THOP1 Peptidase_M3 domain-containing protein in Gallus gallus

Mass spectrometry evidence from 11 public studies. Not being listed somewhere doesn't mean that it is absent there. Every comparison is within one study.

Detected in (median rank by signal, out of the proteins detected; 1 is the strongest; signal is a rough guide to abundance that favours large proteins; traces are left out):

  DT40 cells | no. 220 of 5100 (2 studies, 160 to 280)
  bursa of Fabricius (Gallus gallus with Reticuloendotheliosis virus) | no. 330 of 5600 (1 study)
  breast muscle | no. 310 of 1300 (1 study)
  chondrogenic micromass culture | no. 880 of 5900 (1 study)
  embryonic fibroblasts | no. 560 of 2300 (1 study)
  brain | no. 950 of 6300 (1 study)
  liver | no. 940 of 3300 (2 studies, 850 to 1000)
  midbrain | no. 1300 of 5800 (1 study)

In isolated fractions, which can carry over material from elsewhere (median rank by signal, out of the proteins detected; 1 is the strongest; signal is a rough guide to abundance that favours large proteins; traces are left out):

  DT40 cells, chromatin | no. 1300 of 5700 (1 study)

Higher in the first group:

  chondrogenic micromass cultures from chicken embryonic limb bud chondroprogenitor cells; day 15 vs day 1 of chondrogenic culture: 2.2× (n=3)
  chondrogenic micromass cultures from chicken embryonic limb bud chondroprogenitor cells; day 6 vs day 1 of chondrogenic culture: 2.1× (n=3)

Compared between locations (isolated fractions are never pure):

  Gallus gallus embryo cells; migrasomes (collagen) vs cell body: 1.5× lower (n=3)
  Gallus gallus embryo cells; migrasomes (trypsin) vs cell body: 1.6× lower (n=2)